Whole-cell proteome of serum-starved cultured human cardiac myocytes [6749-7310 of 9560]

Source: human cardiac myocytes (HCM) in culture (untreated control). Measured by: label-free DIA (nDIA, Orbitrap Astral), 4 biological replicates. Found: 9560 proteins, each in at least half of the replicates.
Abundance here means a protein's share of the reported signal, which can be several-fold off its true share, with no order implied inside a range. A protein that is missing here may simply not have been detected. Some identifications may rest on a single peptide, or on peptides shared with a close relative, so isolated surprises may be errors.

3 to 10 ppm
Gene	Protein name
ABCA1	Phospholipid-transporting ATPase ABCA1
ABHD17B	Alpha/beta hydrolase domain-containing protein 17B
ABI3	ABI gene family member 3
ACAD10	Acyl-CoA dehydrogenase family member 10
ADAMTS15	A disintegrin and metalloproteinase with thrombospondin motifs 15
ADAMTSL1	ADAMTS-like protein 1
ADCK5	Uncharacterized aarF domain-containing protein kinase 5
ADCY3	Adenylate cyclase type 3
ADCY9	Adenylate cyclase type 9
AFF4	AF4/FMR2 family member 4
AFG1L	AFG1-like ATPase
AIG1	Androgen-induced gene 1 protein
AKAP1	A-kinase anchor protein 1, mitochondrial
AKAP10	A-kinase anchor protein 10, mitochondrial
ALAS1	5-aminolevulinate synthase, non-specific, mitochondrial
AMACR	Alpha-methylacyl-CoA racemase
AMOTL1	Angiomotin-like protein 1
ANGEL2	Protein angel homolog 2
ANKRD26	Ankyrin repeat domain-containing protein 26
ANKRD40	Ankyrin repeat domain-containing protein 40
AOX1	Aldehyde oxidase
AP3S2	AP-3 complex subunit sigma-2
APC	Adenomatous polyposis coli protein
APCDD1L	Protein APCDD1-like
APH1A	Gamma-secretase subunit APH-1A
APOL3	Apolipoprotein L3
ARFRP1	ADP-ribosylation factor-related protein 1
ARHGEF28	Rho guanine nucleotide exchange factor 28
ARK2N	Protein ARK2N
ARMC5	Armadillo repeat-containing protein 5
ARMCX5	Armadillo repeat-containing X-linked protein 5
ARNT	Aryl hydrocarbon receptor nuclear translocator
ARRB2	Beta-arrestin-2
ARRDC1	Arrestin domain-containing protein 1
ARSK	Arylsulfatase K
ASB15	Ankyrin repeat and SOCS box protein 15
ASB3	Ankyrin repeat and SOCS box protein 3
ASH1L	Histone-lysine N-methyltransferase ASH1L
ATAT1	Alpha-tubulin N-acetyltransferase 1
ATF6B	Cyclic AMP-dependent transcription factor ATF-6 beta
ATG2A	Autophagy-related protein 2 homolog A
ATG4C	Cysteine protease ATG4C
ATP11B	Phospholipid-transporting ATPase IF
ATP6V1C2	V-type proton ATPase subunit C 2
ATR	Serine/threonine-protein kinase ATR
AURKB	Aurora kinase B
B4GALT2	Beta-1,4-galactosyltransferase 2
B4GALT4	Beta-1,4-galactosyltransferase 4
BBS2	BBSome complex member BBS2
BBS4	BBSome complex member BBS4
BBS5	BBSome complex member BBS5
BCAR3	Breast cancer anti-estrogen resistance protein 3
BMPR1A	Bone morphogenetic protein receptor type-1A
BMPR2	Bone morphogenetic protein receptor type-2
BRD7	Bromodomain-containing protein 7
BRF1	Transcription factor IIIB 90 kDa subunit
BRPF1	Peregrin
BTBD9	BTB/POZ domain-containing protein 9
BTN2A1	Butyrophilin subfamily 2 member A1
BTN3A3	Butyrophilin subfamily 3 member A3
BTRC	F-box/WD repeat-containing protein 1A
C11orf96	Uncharacterized protein C11orf96
C15orf40	UPF0235 protein C15orf40
C19orf47	Uncharacterized protein C19orf47
C9orf72	Guanine nucleotide exchange factor C9orf72
CAAP1	Caspase activity and apoptosis inhibitor 1
CABIN1	Calcineurin-binding protein cabin-1
CALHM2	Calcium homeostasis modulator protein 2
CAPN15	Calpain-15
CASC3	Protein CASC3
CASP2	Caspase-2
CASTOR1	Cytosolic arginine sensor for mTORC1 subunit 1
CCDC18	Coiled-coil domain-containing protein 18
CCDC32	Coiled-coil domain-containing protein 32
CCNDBP1	Cyclin-D1-binding protein 1
CD58	Lymphocyte function-associated antigen 3
CDAN1	Codanin-1
CDC37L1	Hsp90 co-chaperone Cdc37-like 1
CDC42EP5	Cdc42 effector protein 5
CDK6	Cyclin-dependent kinase 6
CDKN1C	Cyclin-dependent kinase inhibitor 1C
CDR2	Cerebellar degeneration-related protein 2
CDR2L	Cerebellar degeneration-related protein 2-like
CENPF	Centromere protein F
CENPT	Centromere protein T
CENPX	Centromere protein X
CEP290	Centrosomal protein of 290 kDa
CEP41	Centrosomal protein of 41 kDa
CFH	Complement factor H
CFI	Complement factor I
CHAF1A	Chromatin assembly factor 1 subunit A
CHCHD5	Coiled-coil-helix-coiled-coil-helix domain-containing protein 5
CHML	Rab proteins geranylgeranyltransferase component A 2
CIZ1	Cip1-interacting zinc finger protein
CLCN6	H(+)/Cl(-) exchange transporter 6
CLEC11A	C-type lectin domain family 11 member A
CLGN	Calmegin
CLN3	Battenin
CLSTN1	Calsyntenin-1
CNOT6L	CCR4-NOT transcription complex subunit 6-like
CNST	Consortin
CNTLN	Centlein
COL11A2	Collagen alpha-2(XI) chain
COL4A1	Collagen alpha-1(IV) chain
COX14	Cytochrome c oxidase assembly protein COX14
CPNE8	Copine-8
CPTP	Ceramide-1-phosphate transfer protein
CRIPT	Cysteine-rich PDZ-binding protein
CRTC3	CREB-regulated transcription coactivator 3
CTSF	Cathepsin F
CTU1	Cytoplasmic tRNA 2-thiolation protein 1
CWC25	Pre-mRNA-splicing factor CWC25 homolog
CYB561D2	Transmembrane reductase CYB561D2
DAXX	Death domain-associated protein 6
DCAF10	DDB1- and CUL4-associated factor 10
DCAF16	DDB1- and CUL4-associated factor 16
DCAF4	DDB1- and CUL4-associated factor 4
DCD	Dermcidin
DGKQ	Diacylglycerol kinase theta
DHRSX	Polyprenol dehydrogenase
DHX32	Putative pre-mRNA-splicing factor ATP-dependent RNA helicase DHX32
DHX35	Probable ATP-dependent RNA helicase DHX35
DICER1	Endoribonuclease Dicer
DLC1	Rho GTPase-activating protein 7
DNAAF2	Protein kintoun
DNAH14	Dynein axonemal heavy chain 14
DNAL1	Dynein axonemal light chain 1
DOP1A	Protein DOP1A
DPF3	Zinc finger protein DPF3
DROSHA	Ribonuclease 3
DSN1	Kinetochore-associated protein DSN1 homolog
DTNB	Dystrobrevin beta
DTX3	Probable E3 ubiquitin-protein ligase DTX3
DUS1L	tRNA-dihydrouridine(16/17) synthase [NAD(P)(+)]-like
DUSP11	RNA/RNP complex-1-interacting phosphatase
DUSP22	Dual specificity protein phosphatase 22
DVL3	Segment polarity protein dishevelled homolog DVL-3
DYNC2I2	Cytoplasmic dynein 2 intermediate chain 2
DYRK1B	Dual specificity tyrosine-phosphorylation-regulated kinase 1B
EDEM2	ER degradation-enhancing alpha-mannosidase-like protein 2
EHMT2	Histone-lysine N-methyltransferase EHMT2
ELF1	ETS-related transcription factor Elf-1
ELL	RNA polymerase II elongation factor ELL
EMSY	BRCA2-interacting transcriptional repressor EMSY
ENTPD6	Ectonucleoside triphosphate diphosphohydrolase 6
ETNK1	Ethanolamine kinase 1
ETS1	Protein C-ets-1
ETV6	Transcription factor ETV6
EVA1A	Protein eva-1 homolog A
EVI5L	EVI5-like protein
EXTL3	Exostosin-like 3
F2R	Proteinase-activated receptor 1
FAIM	Fas apoptotic inhibitory molecule 1
FAM111A	Serine protease FAM111A
FAM111B	Serine protease FAM111B
FAM204A	Protein FAM204A
FAM89A	Protein FAM89A
FANCD2	Fanconi anemia group D2 protein
FBXL12	F-box/LRR-repeat protein 12
FBXO11	F-box only protein 11
FBXO21	F-box only protein 21
FBXO42	F-box only protein 42
FBXO45	F-box/SPRY domain-containing protein 1
FBXO9	F-box only protein 9
FBXW5	F-box/WD repeat-containing protein 5
FBXW8	F-box/WD repeat-containing protein 8
FLCN	Folliculin
FLI1	Friend leukemia integration 1 transcription factor
FOXC2	Forkhead box protein C2
FPGS	Folylpolyglutamate synthase, mitochondrial
FRMD5	FERM domain-containing protein 5
FRRS1	Ferric-chelate reductase 1
FUT11	GDP-fucose protein O-fucosyltransferase 4
FYN	Tyrosine-protein kinase Fyn
FZD2	Frizzled-2
FZD6	Frizzled-6
FZR1	Fizzy-related protein homolog
GAB1	GRB2-associated-binding protein 1
GALNT10	Polypeptide N-acetylgalactosaminyltransferase 10
GAP43	Neuromodulin
GAS2L1	GAS2-like protein 1
GATA6	Transcription factor GATA-6
GDPGP1	GDP-D-glucose phosphorylase 1
GEN1	Flap endonuclease GEN homolog 1
GFER	FAD-linked sulfhydryl oxidase ALR
GLMP	Glycosylated lysosomal membrane protein
GPCPD1	Glycerophosphocholine phosphodiesterase GPCPD1
HABP4	Intracellular hyaluronan-binding protein 4
HAL	Histidine ammonia-lyase
HAUS3	HAUS augmin-like complex subunit 3
HAUS8	HAUS augmin-like complex subunit 8
HDAC8	Histone deacetylase 8
HEPH	Hephaestin
HLA-DRB1	HLA class II histocompatibility antigen, DRB1 beta chain
HMGN4	High mobility group nucleosome-binding domain-containing protein 4
HPSE	Heparanase
HSCB	Iron-sulfur cluster co-chaperone protein HscB
HSPB2	Heat shock protein beta-2
IFI27L2	Interferon alpha-inducible protein 27-like protein 2
IFRD2	Interferon-related developmental regulator 2
IFT70A	Intraflagellar transport protein 70A
IFT81	Intraflagellar transport protein 81 homolog
IFT88	Intraflagellar transport protein 88 homolog
IGFBP5	Insulin-like growth factor-binding protein 5
ING2	Inhibitor of growth protein 2
ING3	Inhibitor of growth protein 3
INHBA	Inhibin beta A chain
INO80C	INO80 complex subunit C
IRS2	Insulin receptor substrate 2
ISG20L2	Interferon-stimulated 20 kDa exonuclease-like 2
ISLR	Immunoglobulin superfamily containing leucine-rich repeat protein
JMJD1C	Probable JmjC domain-containing histone demethylation protein 2C
KCNAB2	Voltage-gated potassium channel subunit beta-2
KCNE4	Potassium voltage-gated channel subfamily E member 4
KCNN4	Intermediate conductance calcium-activated potassium channel protein 4
KCTD18	BTB/POZ domain-containing protein KCTD18
KCTD3	BTB/POZ domain-containing protein KCTD3
KCTD5	BTB/POZ domain-containing protein KCTD5
KDM4B	Lysine-specific demethylase 4B
KDM5A	Lysine-specific demethylase 5A
KHNYN	Protein KHNYN
KIAA0930	Uncharacterized protein KIAA0930
KIF7	Kinesin-like protein KIF7
KIN	DNA/RNA-binding protein KIN17
KLF4	Krueppel-like factor 4
KLHDC2	Kelch domain-containing protein 2
KLHL21	Kelch-like protein 21
KLHL25	Kelch-like protein 25
KMT2B	Histone-lysine N-methyltransferase 2B
KMT2C	Histone-lysine N-methyltransferase 2C
KMT2D	Histone-lysine N-methyltransferase 2D
KRT17	Keratin, type I cytoskeletal 17
KXD1	KxDL motif-containing protein 1
LACC1	Purine nucleoside phosphorylase LACC1
LAMA3	Laminin subunit alpha-3
LAPTM4A	Lysosomal-associated transmembrane protein 4A
LENG9	Leukocyte receptor cluster member 9
LHFPL6	LHFPL tetraspan subfamily member 6 protein
LIAS	Lipoyl synthase, mitochondrial
LIAT1	Protein LIAT1
LIG4	DNA ligase 4
LIMK1	LIM domain kinase 1
LMBRD1	Lysosomal cobalamin transport escort protein LMBD1
LMBRD2	G-protein coupled receptor-associated protein LMBRD2
LMF1	Lipase maturation factor 1
LPIN3	Phosphatidate phosphatase LPIN3
LRCH2	Leucine-rich repeat and calponin homology domain-containing protein 2
LRIG1	Leucine-rich repeats and immunoglobulin-like domains protein 1
LRRC8E	Volume-regulated anion channel subunit LRRC8E
LYN	Tyrosine-protein kinase Lyn
LYRM1	LYR motif-containing protein 1
LYST	Lysosomal-trafficking regulator
LZTS2	Leucine zipper putative tumor suppressor 2
MAD2L2	Mitotic spindle assembly checkpoint protein MAD2B
MADD	MAP kinase-activating death domain protein
MAN2A2	Alpha-mannosidase 2x
MANEA	Glycoprotein endo-alpha-1,2-mannosidase
MAOB	Amine oxidase [flavin-containing] B
MAP2K7	Dual specificity mitogen-activated protein kinase kinase 7
MAPKBP1	Mitogen-activated protein kinase-binding protein 1
MARS2	Methionine--tRNA ligase, mitochondrial
MAST4	Microtubule-associated serine/threonine-protein kinase 4
MASTL	Serine/threonine-protein kinase greatwall
MBD1	Methyl-CpG-binding domain protein 1
MCOLN1	Mucolipin-1
MCRS1	Microspherule protein 1
MDFIC	MyoD family inhibitor domain-containing protein
MDM1	Nuclear protein MDM1
MED27	Mediator of RNA polymerase II transcription subunit 27
METTL17	Ribosome assembly protein METTL17, mitochondrial
MEX3D	RNA-binding protein MEX3D
MIB1	E3 ubiquitin-protein ligase MIB1
MIDEAS	Mitotic deacetylase-associated SANT domain protein
MIEF1	Mitochondrial dynamics protein MIEF1
MIF4GD	MIF4G domain-containing protein
MILR1	Allergin-1
MITD1	MIT domain-containing protein 1
MNT	Max-binding protein MNT
MON1A	Vacuolar fusion protein MON1 homolog A
MORC3	MORC family CW-type zinc finger protein 3
MRM2	rRNA methyltransferase 2, mitochondrial
MTERF3	Transcription termination factor 3, mitochondrial
MTFR1	Mitochondrial fission regulator 1
MTIF3	Translation initiation factor IF-3, mitochondrial
MTRR	Methionine synthase reductase
MTSS1	Protein MTSS 1
MTSS2	Protein MTSS 2
MTURN	Maturin
MTX3	Metaxin-3
MUC16	Mucin-16
MYO19	Unconventional myosin-XIX
NAA80	N-alpha-acetyltransferase 80
NAAA	N-acylethanolamine-hydrolyzing acid amidase
NAALADL2	Inactive N-acetylated-alpha-linked acidic dipeptidase-like protein 2
NADK	NAD kinase
NAGPA	N-acetylglucosamine-1-phosphodiester alpha-N-acetylglucosaminidase
NBDY	Negative regulator of P-body association
NCOA2	Nuclear receptor coactivator 2
NCOA3	Nuclear receptor coactivator 3
NDST1	Bifunctional heparan sulfate N-deacetylase/N-sulfotransferase 1
NDST2	Bifunctional heparan sulfate N-deacetylase/N-sulfotransferase 2
NDUFAF6	NADH dehydrogenase (ubiquinone) complex I, assembly factor 6
NHSL1	NHS-like protein 1
NIPSNAP3B	Protein NipSnap homolog 3B
NOL8	Nucleolar protein 8
NOTCH1	Neurogenic locus notch homolog protein 1
NPHP3	Nephrocystin-3
NR2C1	Nuclear receptor subfamily 2 group C member 1
NR2C2	Nuclear receptor subfamily 2 group C member 2
NR4A3	Nuclear receptor subfamily 4 group A member 3
NRGN	Neurogranin
NSMCE2	E3 SUMO-protein ligase NSE2
NSUN6	tRNA (cytosine(72)-C(5))-methyltransferase NSUN6
NUDT14	Uridine diphosphate glucose pyrophosphatase NUDT14
NUDT18	8-oxo-dGDP phosphatase NUDT18
NXPE3	NXPE family member 3
NYNRIN	Protein NYNRIN
OGFOD2	2-oxoglutarate and iron-dependent oxygenase domain-containing protein 2
ORC1	Origin recognition complex subunit 1
ORMDL2	ORM1-like protein 2
OSBPL7	Oxysterol-binding protein-related protein 7
OSCP1	Protein OSCP1
PAMR1	Inactive serine protease PAMR1
PANK2	Pantothenate kinase 2, mitochondrial
PARP16	Protein mono-ADP-ribosyltransferase PARP16
PBLD	Phenazine biosynthesis-like domain-containing protein
PBX1	Pre-B-cell leukemia transcription factor 1
PCBD2	Pterin-4-alpha-carbinolamine dehydratase 2
PCDH18	Protocadherin-18
PCDHGA11	Protocadherin gamma-A11
PCDHGA12	Protocadherin gamma-A12
PCDHGB2	Protocadherin gamma-B2
PCDHGB5	Protocadherin gamma-B5
PCIF1	mRNA (2'-O-methyladenosine-N(6)-)-methyltransferase
PDSS2	All trans-polyprenyl-diphosphate synthase PDSS2
PECAM1	Platelet endothelial cell adhesion molecule
PEX10	Peroxisome biogenesis factor 10
PEX12	Peroxisome assembly protein 12
PEX2	Peroxisome biogenesis factor 2
PGAP2	Acyltransferase PGAP2
PGAP6	Post-GPI attachment to proteins factor 6
PHF20L1	PHD finger protein 20-like protein 1
PHF21A	PHD finger protein 21A
PHLDA1	Pleckstrin homology-like domain family A member 1
PIGB	GPI alpha-1,2-mannosyltransferase 3
PJA2	E3 ubiquitin-protein ligase Praja-2
PKNOX1	Homeobox protein PKNOX1
PLA2R1	Secretory phospholipase A2 receptor
PLCB4	1-phosphatidylinositol 4,5-bisphosphate phosphodiesterase beta-4
PLEKHA6	Pleckstrin homology domain-containing family A member 6
PLPP7	Inactive phospholipid phosphatase 7
PLXNA3	Plexin-A3
PLXNA4	Plexin-A4
PMF1	Polyamine-modulated factor 1
PMS2P11	Putative postmeiotic segregation increased 2-like protein 11
PNMA1	Paraneoplastic antigen Ma1
PNPLA7	Patatin-like phospholipase domain-containing protein 7
POLR2F	DNA-directed RNA polymerases I, II, and III subunit RPABC2
POLRMT	DNA-directed RNA polymerase, mitochondrial
POMT1	Protein O-mannosyl-transferase 1
POTEI	POTE ankyrin domain family member I
PPP1R12B	Protein phosphatase 1 regulatory subunit 12B
PPP2R5B	Serine/threonine-protein phosphatase 2A 56 kDa regulatory subunit beta isoform
PRADC1	Protease-associated domain-containing protein 1
PRCC	Proline-rich protein PRCC
PRELID1	PRELI domain-containing protein 1, mitochondrial
PRKD3	Serine/threonine-protein kinase D3
PRMT9	Protein arginine N-methyltransferase 9
PROS1	Vitamin K-dependent protein S
PRR14	Proline-rich protein 14
PTCD2	Pentatricopeptide repeat-containing protein 2, mitochondrial
PTP4A1	Protein tyrosine phosphatase type IVA 1
PTS	6-pyruvoyl tetrahydrobiopterin synthase
PTTG1IP	Pituitary tumor-transforming gene 1 protein-interacting protein
PUS10	tRNA pseudouridine synthase Pus10
RAB2B	Ras-related protein Rab-2B
RAB30	Ras-related protein Rab-30
RAB33A	Ras-related protein Rab-33A
RAB7B	Ras-related protein Rab-7b
RAI1	Retinoic acid-induced protein 1
RALGDS	Ral guanine nucleotide dissociation stimulator
RAPGEF1	Rap guanine nucleotide exchange factor 1
RASSF1	Ras association domain-containing protein 1
RBIS	Ribosomal biogenesis factor
RBM23	Probable RNA-binding protein 23
RBSN	Rabenosyn-5
RC3H1	Roquin-1
RCC1L	RCC1-like G exchanging factor-like protein
RCCD1	RCC1 domain-containing protein 1
RECK	Reversion-inducing cysteine-rich protein with Kazal motifs
RELB	Transcription factor RelB
RENBP	N-acylglucosamine 2-epimerase
RGL1	Ral guanine nucleotide dissociation stimulator-like 1
RGL2	Ral guanine nucleotide dissociation stimulator-like 2
RGS20	Regulator of G-protein signaling 20
RILP	Rab-interacting lysosomal protein
RIT1	GTP-binding protein Rit1
RLF	Zinc finger protein Rlf
RNF11	RING finger protein 11
RNF113A	E3 ubiquitin-protein ligase RNF113A
RNF167	E3 ubiquitin-protein ligase RNF167
RNLS	Renalase
RPP21	Ribonuclease P protein subunit p21
RPS6KC1	Ribosomal protein S6 kinase delta-1
RREB1	Ras-responsive element-binding protein 1
RWDD2B	RWD domain-containing protein 2B
SALL2	Sal-like protein 2
SANBR	SANT and BTB domain regulator of class switch recombination
SAP30	Histone deacetylase complex subunit SAP30
SCAP	Sterol regulatory element-binding protein cleavage-activating protein
SCAPER	S phase cyclin A-associated protein in the endoplasmic reticulum
SDCCAG8	Serologically defined colon cancer antigen 8
SDR39U1	Epimerase family protein SDR39U1
SEMA5A	Semaphorin-5A
SEPTIN1	Septin-1
SERINC3	Serine incorporator 3
SERINC5	Serine incorporator 5
SERPINF1	Pigment epithelium-derived factor
SESN1	Sestrin-1
SFR1	Swi5-dependent recombination DNA repair protein 1 homolog
SGF29	SAGA-associated factor 29
SH2B1	SH2B adapter protein 1
SH3BP2	SH3 domain-binding protein 2
SH3BP5L	SH3 domain-binding protein 5-like
SH3PXD2A	SH3 and PX domain-containing protein 2A
SHROOM2	Protein Shroom2
SIN3B	Paired amphipathic helix protein Sin3b
SIRT6	NAD-dependent protein deacylase sirtuin-6
SKA3	Spindle and kinetochore-associated protein 3
SKI	Ski oncogene
SLC1A1	Excitatory amino acid transporter 3
SLC25A25	Mitochondrial adenyl nucleotide antiporter SLC25A25
SLC25A44	Solute carrier family 25 member 44
SLC35B1	Solute carrier family 35 member B1
SLC35C1	GDP-fucose transporter 1
SLC35G2	Solute carrier family 35 member G2
SLC41A3	Solute carrier family 41 member 3
SLC4A8	Electroneutral sodium bicarbonate exchanger 1
SLC5A3	Sodium/myo-inositol cotransporter
SLC6A15	Sodium-dependent neutral amino acid transporter B(0)AT2
SLC6A6	Sodium- and chloride-dependent taurine transporter
SLC7A6	Y+L amino acid transporter 2
SLC9A2	Sodium/hydrogen exchanger 2
SLC9A7	Sodium/hydrogen exchanger 7
SLIT3	Slit homolog 3 protein
SMG7	Nonsense-mediated mRNA decay factor SMG7
SMIM11	Small integral membrane protein 11
SMIM13	Small integral membrane protein 13
SMURF2	E3 ubiquitin-protein ligase SMURF2
SMYD2	N-lysine methyltransferase SMYD2
SNX21	Sorting nexin-21
SNX24	Sorting nexin-24
SOX9	Transcription factor SOX-9
SPHK1	Sphingosine kinase 1
SPRY4	Protein sprouty homolog 4
SPRYD3	SPRY domain-containing protein 3
SRF	Serum response factor
STEAP1	STEAP1 protein
STK11	Serine/threonine-protein kinase STK11
STOML1	Stomatin-like protein 1
STX3	Syntaxin-3
STXBP4	Syntaxin-binding protein 4
SUCO	SUN domain-containing ossification factor
SUMO3	Small ubiquitin-related modifier 3
SYTL4	Synaptotagmin-like protein 4
TAB2	TGF-beta-activated kinase 1 and MAP3K7-binding protein 2
TADA1	Transcriptional adapter 1
TAF12	Transcription initiation factor TFIID subunit 12
TAF4	Transcription initiation factor TFIID subunit 4
TAF6	Transcription initiation factor TFIID subunit 6
TAF6L	TAF6-like RNA polymerase II p300/CBP-associated factor-associated factor 65 kDa subunit 6L
TAF8	Transcription initiation factor TFIID subunit 8
TCF20	Transcription factor 20
TDP2	Tyrosyl-DNA phosphodiesterase 2
TDRD3	Tudor domain-containing protein 3
TEFM	Transcription elongation factor, mitochondrial
TENT4B	Terminal nucleotidyltransferase 4B
TEX261	Protein TEX261
THAP12	52 kDa repressor of the inhibitor of the protein kinase
THEM4	Acyl-coenzyme A thioesterase THEM4
TIMM29	Mitochondrial import inner membrane translocase subunit Tim29
TLE3	Transducin-like enhancer protein 3
TLK2	Serine/threonine-protein kinase tousled-like 2
TM2D3	TM2 domain-containing protein 3
TMEM101	Transmembrane protein 101
TMEM106A	Transmembrane protein 106A
TMEM127	Transmembrane protein 127
TMEM161A	Transmembrane protein 161A
TMEM186	Transmembrane protein 186
TMEM38B	Trimeric intracellular cation channel type B
TMEM47	Transmembrane protein 47
TMOD2	Tropomodulin-2
TMPPE	Transmembrane protein with metallophosphoesterase domain
TNFAIP6	Tumor necrosis factor-inducible gene 6 protein
TNRC6A	Trinucleotide repeat-containing gene 6A protein
TNRC6C	Trinucleotide repeat-containing gene 6C protein
TOR3A	Torsin-3A
TREX1	Three-prime repair exonuclease 1
TRIM46	Tripartite motif-containing protein 46
TRIM59	Tripartite motif-containing protein 59
TRIM65	E3 ubiquitin-protein ligase TRIM65
TRPM7	Transient receptor potential cation channel subfamily M member 7
TSKU	Tsukushi
TSPAN10	Tetraspanin-10
TSPAN6	Tetraspanin-6
TSTD2	Thiosulfate sulfurtransferase/rhodanese-like domain-containing protein 2
TTC39B	Tetratricopeptide repeat protein 39B
TTC7A	Tetratricopeptide repeat protein 7A
TTC7B	Tetratricopeptide repeat protein 7B
TTF2	Transcription termination factor 2
TTYH3	Protein tweety homolog 3
TUBGCP5	Gamma-tubulin complex component 5
TUSC2	Tumor suppressor candidate 2
TUT1	Speckle targeted PIP5K1A-regulated poly(A) polymerase
TXNDC11	Thioredoxin domain-containing protein 11
TYK2	Non-receptor tyrosine-protein kinase TYK2
TYW1	S-adenosyl-L-methionine-dependent tRNA 4-demethylwyosine synthase TYW1
TYW3	tRNA wybutosine-synthesizing protein 3 homolog
UBE2F	NEDD8-conjugating enzyme UBE2F
ULBP2	UL16-binding protein 2
UMAD1	UBAP1-MVB12-associated (UMA)-domain containing protein 1
UNC13B	Protein unc-13 homolog B
UPF3A	Regulator of nonsense transcripts 3A
USF2	Upstream stimulatory factor 2
USP54	Ubiquitin carboxyl-terminal hydrolase 54
USP6NL	USP6 N-terminal-like protein
VGLL4	Transcription cofactor vestigial-like protein 4
VHL	von Hippel-Lindau disease tumor suppressor
VLDLR	Very low-density lipoprotein receptor
VPS54	Vacuolar protein sorting-associated protein 54
WASHC2C	WASH complex subunit 2C
WDFY2	WD repeat and FYVE domain-containing protein 2
WDR20	WD repeat-containing protein 20
WDR59	GATOR2 complex protein WDR59
WDSUB1	WD repeat, SAM and U-box domain-containing protein 1
WDTC1	WD and tetratricopeptide repeats protein 1
WRN	Bifunctional 3'-5' exonuclease/ATP-dependent helicase WRN
WWOX	WW domain-containing oxidoreductase
XYLT2	Xylosyltransferase 2
YAE1	Protein YAE1 homolog
YIPF1	Protein YIPF1
ZBTB8OS	Protein archease
ZCCHC17	Zinc finger CCHC domain-containing protein 17
ZCCHC24	Zinc finger CCHC domain-containing protein 24
ZCCHC4	rRNA N(6)-adenosine-methyltransferase ZCCHC4
ZCRB1	Zinc finger CCHC-type and RNA-binding motif-containing protein 1
ZDHHC17	Palmitoyltransferase ZDHHC17
ZDHHC3	Palmitoyltransferase ZDHHC3
ZGPAT	Zinc finger CCCH-type with G patch domain-containing protein
ZMIZ1	Zinc finger MIZ domain-containing protein 1
ZMYM3	Zinc finger MYM-type protein 3
ZNF143	Zinc finger protein 143
ZNF24	Zinc finger protein 24
ZNF384	Zinc finger protein 384
ZNF524	Zinc finger protein 524
ZNF609	Zinc finger protein 609
ZNF687	Zinc finger protein 687
ZNF768	Zinc finger protein 768
ZNF800	Zinc finger protein 800
ZNF813	Zinc finger protein 813
ZNF830	Zinc finger protein 830
ZWINT	Outer kinetochore KNL1 complex subunit ZWINT